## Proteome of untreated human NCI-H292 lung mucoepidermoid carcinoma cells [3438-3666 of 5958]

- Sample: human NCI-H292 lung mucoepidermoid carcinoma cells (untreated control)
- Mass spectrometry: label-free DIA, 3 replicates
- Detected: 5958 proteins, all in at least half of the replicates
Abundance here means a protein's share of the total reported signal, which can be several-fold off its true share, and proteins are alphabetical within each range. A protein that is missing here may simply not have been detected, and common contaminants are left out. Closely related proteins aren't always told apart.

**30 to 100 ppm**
ABCB7 (Iron-sulfur clusters transporter ABCB7, mitochondrial); ABHD16A (Phosphatidylserine lipase ABHD16A); ACSF3 (Malonate--CoA ligase ACSF3, mitochondrial); ANO6 (Anoctamin-6); AP4B1 (AP-4 complex subunit beta-1); APLP2 (Amyloid beta precursor like protein 2); APPL1 (DCC-interacting protein 13-alpha); ARFGEF2 (Brefeldin A-inhibited guanine nucleotide-exchange protein 2); ARIH2 (E3 ubiquitin-protein ligase ARIH2); ARMC6 (Armadillo repeat-containing protein 6).
ASL (Argininosuccinate lyase); ATAD3A (ATPase family AAA domain-containing protein 3A); ATP13A3 (Polyamine-transporting ATPase 13A3); ATP6V1D (V-type proton ATPase subunit D); ATP6V1H (V-type proton ATPase subunit H); BAD (Bcl2-associated agonist of cell death); BLOC1S1 (Biogenesis of lysosome-related organelles complex 1 subunit 1); BRD2 (Bromodomain-containing protein 2); BTAF1 (TATA-binding protein-associated factor 172); C7orf25 (UPF0415 protein C7orf25).
CARMIL1 (F-actin-uncapping protein LRRC16A); CFAP54 (Cilia- and flagella-associated protein 54); CHID1 (Chitinase domain-containing protein 1); CIP2A (Protein CIP2A); COG2 (Conserved oligomeric Golgi complex subunit 2); COMMD2 (COMM domain-containing protein 2); COX20 (Cytochrome c oxidase assembly protein COX20, mitochondrial); CRNKL1 (Crooked neck-like protein 1); CROCC2 (Ciliary rootlet coiled-coil protein 2); CUL4A (Cullin-4A).
CUTC (Copper homeostasis protein cutC homolog); CYB5A (Cytochrome b5); DBR1 (Lariat debranching enzyme); DCAF8 (DDB1- and CUL4-associated factor 8); DCTPP1 (dCTP pyrophosphatase 1); DDX59 (Probable ATP-dependent RNA helicase DDX59); DFFA (DNA fragmentation factor subunit alpha); DIP2B (Disco-interacting protein 2 homolog B); DTX2 (Probable E3 ubiquitin-protein ligase DTX2); DVL2 (Segment polarity protein dishevelled homolog DVL-2).
ENY2 (Transcription and mRNA export factor ENY2); EPS15 (Epidermal growth factor receptor substrate 15); ESRP2 (Epithelial splicing regulatory protein 2); FNBP4 (Formin-binding protein 4); FNDC3A (Fibronectin type-III domain-containing protein 3A); FTSJ1 (tRNA (cytidine(32)/guanosine(34)-2'-O)-methyltransferase); GGH (Gamma-glutamyl hydrolase); GRK2 (Beta-adrenergic receptor kinase 1); GSK3A (Glycogen synthase kinase-3 alpha); GSTCD (Glutathione S-transferase C-terminal domain-containing protein).
GTF3C5 (General transcription factor 3C polypeptide 5); GTPBP1 (GTP-binding protein 1); HMGN3 (High mobility group nucleosome-binding domain-containing protein 3); IFIT5 (Interferon-induced protein with tetratricopeptide repeats 5); IMP3 (U3 small nucleolar ribonucleoprotein protein IMP3); JAKMIP1 (Janus kinase and microtubule-interacting protein 1); KCTD3 (BTB/POZ domain-containing protein KCTD3); KDM2A (Lysine-specific demethylase 2A); KIDINS220 (Kinase D-interacting substrate of 220 kDa); LGALS3 (Galectin-3).
LNPK (Endoplasmic reticulum junction formation protein lunapark); LPCAT3 (Lysophospholipid acyltransferase 5); LSM5 (U6 snRNA-associated Sm-like protein LSm5); LYN (Tyrosine-protein kinase Lyn); MAP4K4/MINK1 (Mitogen-activated protein kinase kinase kinase kinase 4); MECR (Enoyl-[acyl-carrier-protein] reductase, mitochondrial); MFAP1 (Microfibrillar-associated protein 1); MIB1 (E3 ubiquitin-protein ligase MIB1); MLKL (Mixed lineage kinase domain-like protein); MOCOS (Molybdenum cofactor sulfurase).
MOCS3 (Adenylyltransferase and sulfurtransferase MOCS3); MRPL48 (Large ribosomal subunit protein mL48); MRPL49 (Large ribosomal subunit protein mL49); MRPS18C (Small ribosomal subunit protein bS18m); MRPS25 (Small ribosomal subunit protein mS25); MRPS33 (Small ribosomal subunit protein mS33); MTMR2 (Phosphatidylinositol-3,5-bisphosphate 3-phosphatase MTMR2); NABP2 (SOSS complex subunit B1); NCBP3 (Nuclear cap-binding protein subunit 3); NCDN (Neurochondrin).
NDUFA4 (Cytochrome c oxidase subunit NDUFA4); NECAP1 (Adaptin ear-binding coat-associated protein 1); NGDN (Neuroguidin); NLRX1 (NLR family member X1); NOA1 (Nitric oxide-associated protein 1); NOMO2 (BOS complex subunit NOMO2); NOP53 (Ribosome biogenesis protein NOP53); NRF1 (Nuclear respiratory factor 1); NSD2 (Histone-lysine N-methyltransferase NSD2); NTMT1 (N-terminal Xaa-Pro-Lys N-methyltransferase 1).
PALM2AKAP2 (PALM2-AKAP2 fusion protein); PCIF1 (mRNA (2'-O-methyladenosine-N(6)-)-methyltransferase); PHIP (PH-interacting protein); PLAA (Phospholipase A-2-activating protein); PNO1 (RNA-binding protein PNO1); PNPLA6 (Patatin-like phospholipase domain-containing protein 6); PPM1B (Protein phosphatase 1B); PPM1F (Protein phosphatase 1F); PPP1R8 (Nuclear inhibitor of protein phosphatase 1); PPP2R1B (Serine/threonine-protein phosphatase 2A 65 kDa regulatory subunit A beta isoform).
PREPL (Prolyl endopeptidase-like); PTPN9 (Tyrosine-protein phosphatase non-receptor type 9); RAB3D (Ras-related protein Rab-3D); RBM15B (Putative RNA-binding protein 15B); RFT1 (Man(5)GlcNAc(2)-PP-dolichol translocation protein RFT1); RPA3 (Replication protein A 14 kDa subunit); SAV1 (Protein salvador homolog 1); SCAF8 (SR-related and CTD-associated factor 8); SCEL (Sciellin); SLX9 (Ribosome biogenesis protein SLX9 homolog).
SMAD2 (Mothers against decapentaplegic homolog 2); SORBS3 (Vinexin); SPOUT1 (28S rRNA (uridine-N(3))-methyltransferase); STAU2 (Double-stranded RNA-binding protein Staufen homolog 2); STEAP3 (Metalloreductase STEAP3); STK10 (Serine/threonine-protein kinase 10); STK38 (Serine/threonine-protein kinase 38); TBC1D9B (TBC1 domain family member 9B); TCIRG1 (V-type proton ATPase 116 kDa subunit a 3); TIMM21 (Mitochondrial import inner membrane translocase subunit Tim21).
TMEM214 (Transmembrane protein 214); TPMT (Thiopurine S-methyltransferase); TRAPPC5 (Trafficking protein particle complex subunit 5); TRIO (Triple functional domain protein); TRRAP (Transformation/transcription domain-associated protein); TSR2 (Pre-rRNA-processing protein TSR2 homolog); TUBB1 (Tubulin beta-1 chain); UACA (Uveal autoantigen with coiled-coil domains and ankyrin repeats); UBE2R2 (Ubiquitin-conjugating enzyme E2 R2); UBE3C (Ubiquitin-protein ligase E3C).
UBR2 (E3 ubiquitin-protein ligase UBR2); UHRF1 (E3 ubiquitin-protein ligase UHRF1); URI1 (Unconventional prefoldin RPB5 interactor 1); UTP6 (U3 small nucleolar RNA-associated protein 6 homolog); VPS51 (Vacuolar protein sorting-associated protein 51 homolog); WDFY1 (WD repeat and FYVE domain-containing protein 1); WRAP53 (Telomerase Cajal body protein 1); XPR1 (Solute carrier family 53 member 1); YIPF3 (Protein YIPF3); YRDC (Threonylcarbamoyl-AMP synthase).

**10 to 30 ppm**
AAR2 (Protein AAR2 homolog); AARS2 (Alanine--tRNA ligase, mitochondrial); ANXA9 (Annexin A9); ARHGAP18 (Rho GTPase-activating protein 18); ARHGEF5 (Rho guanine nucleotide exchange factor 5); ASF1A (Histone chaperone ASF1A); ATG2A (Autophagy-related protein 2 homolog A); AUH (Methylglutaconyl-CoA hydratase, mitochondrial); BRAT1 (Integrator complex assembly factor BRAT1); C9orf78 (Splicing factor C9orf78); CAMK2D (Calcium/calmodulin-dependent protein kinase type II subunit delta); CCDC43 (Coiled-coil domain-containing protein 43); CDC42BPA/CDC42BPB (Serine/threonine-protein kinase MRCK alpha); CDKAL1 (Threonylcarbamoyladenosine tRNA methylthiotransferase); COQ8A (Atypical kinase COQ8A, mitochondrial); CRAT (Carnitine O-acetyltransferase); DENND3 (DENN domain-containing protein 3); DGKZ (Diacylglycerol kinase zeta); DNAJA4 (DnaJ homolog subfamily A member 4); DOLPP1 (Dolichyldiphosphatase 1); DUS3L (tRNA-dihydrouridine(47) synthase [NAD(P)(+)]-like); ECSIT (Evolutionarily conserved signaling intermediate in Toll pathway, mitochondrial); EHMT1 (Histone-lysine N-methyltransferase EHMT1); EIPR1 (EARP and GARP complex-interacting protein 1).
ERAL1 (GTPase Era, mitochondrial); ERLIN2 (Erlin-2); FBXO3 (F-box only protein 3); FKBP11 (Peptidyl-prolyl cis-trans isomerase FKBP11); FOXRED1 (FAD-dependent oxidoreductase domain-containing protein 1); GOLGA1 (Golgin subfamily A member 1); HEATR3 (HEAT repeat-containing protein 3); HECTD3 (E3 ubiquitin-protein ligase HECTD3); HOOK2 (Protein Hook homolog 2); IL1RN (Interleukin-1 receptor antagonist protein); INTS13 (Integrator complex subunit 13); INTS4 (Integrator complex subunit 4); IQCB1 (IQ calmodulin-binding motif-containing protein 1); IRF2BP1 (Interferon regulatory factor 2-binding protein 1); IRF3 (Interferon regulatory factor 3); ITPR2 (Inositol 1,4,5-trisphosphate-gated calcium channel ITPR2); JAGN1 (Protein jagunal homolog 1); LAMC1 (Laminin subunit gamma-1); LAMC2 (Laminin subunit gamma-2); LGALS8 (Galectin-8); LYAR (Cell growth-regulating nucleolar protein); MAP3K20 (Mitogen-activated protein kinase kinase kinase 20); MARK2 (Serine/threonine-protein kinase MARK2); MCCC1 (Methylcrotonoyl-CoA carboxylase subunit alpha, mitochondrial).
METTL5 (rRNA N(6)-adenosine-methyltransferase METTL5); MOB2 (MOB kinase activator 2); MRPS10 (Small ribosomal subunit protein uS10m); MSRB2 (Methionine-R-sulfoxide reductase B2, mitochondrial); MSTO1 (Protein misato homolog 1); MTMR12 (Myotubularin-related protein 12); NAT14 (Probable N-acetyltransferase 14); NDUFB8 (NADH dehydrogenase [ubiquinone] 1 beta subcomplex subunit 8, mitochondrial); PATJ (InaD-like protein); PHF23 (PHD finger protein 23); PIGK (GPI-anchor transamidase); PIP4P2 (Type 2 phosphatidylinositol 4,5-bisphosphate 4-phosphatase); PLOD1 (Procollagen-lysine,2-oxoglutarate 5-dioxygenase 1); PSMG3 (Proteasome assembly chaperone 3); PTDSS1 (Phosphatidylserine synthase 1); QKI (KH domain-containing RNA-binding protein QKI); RABEPK (Rab9 effector protein with kelch motifs); RAPH1 (Ras-associated and pleckstrin homology domains-containing protein 1); RB1CC1 (RB1-inducible coiled-coil protein 1); RGS10 (Regulator of G-protein signaling 10); RLIG1 (RNA ligase 1); RPP25L (Ribonuclease P protein subunit p25-like protein); RUNX1 (Runt-related transcription factor 1); SLMAP (Sarcolemmal membrane-associated protein).
SMARCAL1 (SWI/SNF-related matrix-associated actin-dependent regulator of chromatin subfamily A-like protein 1); SSU72 (RNA polymerase II subunit A C-terminal domain phosphatase SSU72); STRN4 (Striatin-4); SUGP2 (SURP and G-patch domain-containing protein 2); SYNE1 (Nesprin-1); TFIP11 (Tuftelin-interacting protein 11); TM9SF1 (Transmembrane 9 superfamily member 1); TOMM20 (Mitochondrial import receptor subunit TOM20 homolog); TPX2 (Targeting protein for Xklp2); TRAPPC4 (Trafficking protein particle complex subunit 4); TRAPPC8 (Trafficking protein particle complex subunit 8); UBAP2 (Ubiquitin-associated protein 2); UBE2H (Ubiquitin-conjugating enzyme E2 H); VPS33B (Vacuolar protein sorting-associated protein 33B); WNK1 (Serine/threonine-protein kinase WNK1); YAP1 (Transcriptional coactivator YAP1); ZNF281 (Zinc finger protein 281).